# Dmel\CG4598 – Enoyl-CoA delta isomerase 1, mitochondrial in Drosophila melanogaster

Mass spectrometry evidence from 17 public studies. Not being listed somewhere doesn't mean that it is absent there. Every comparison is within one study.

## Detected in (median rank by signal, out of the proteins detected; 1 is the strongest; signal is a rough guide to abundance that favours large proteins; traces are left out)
- S2 cells (Drosophila melanogaster with Cricket paralysis virus) [#260 of 1400 (1 study)]
- S2 cells [#270 of 1400 (1 study)]
- head [#550 of 5300 (3 studies, 500 to 1000)]
- embryo [#310 of 1600 (1 study)]
- flight muscle [#480 of 2200 (1 study)]
- whole body [#700 of 4300 (2 studies, 500 to 900)]
- larva [#790 of 5100 (2 studies, 520 to 1100)]
- prepupa [#1200 of 6900 (1 study)]
- testis [#1400 of 5700 (1 study)]
- male accessory gland [#970 of 1500 (1 study)]
- midgut [#1100 of 1900 (2 studies, 880 to 1400)]

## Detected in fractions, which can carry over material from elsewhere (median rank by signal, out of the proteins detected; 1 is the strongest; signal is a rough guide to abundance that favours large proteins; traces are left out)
- L2-4 cells, soluble nuclear extract [#88 of 3800 (1 study)]
- L2-4 cells, chromatin [#140 of 3400 (1 study)]
- L2-4 cells, membranes [#320 of 3900 (1 study)]
- L2-4 cells, final pellet [#470 of 3300 (1 study)]
- L2-4 cells, cytoplasm [#480 of 3300 (1 study)]
- brain, mitochondria [#500 of 2000 (1 study)]

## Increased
- P. entomophila infection (6 h) vs uninfected — dissected guts of adult male Drosophila melanogaster — 1.8-fold (n=5)
- P. entomophila infection (16 h) vs uninfected — dissected guts of adult male Drosophila melanogaster — 2.5-fold (n=5)
- P. entomophila infection (16 h) vs uninfected — dissected guts of adult female Drosophila melanogaster — 1.6-fold (n=5)

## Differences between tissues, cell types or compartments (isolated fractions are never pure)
- jump muscle vs flight muscle — Drosophila melanogaster — 2.3-fold lower (n=2)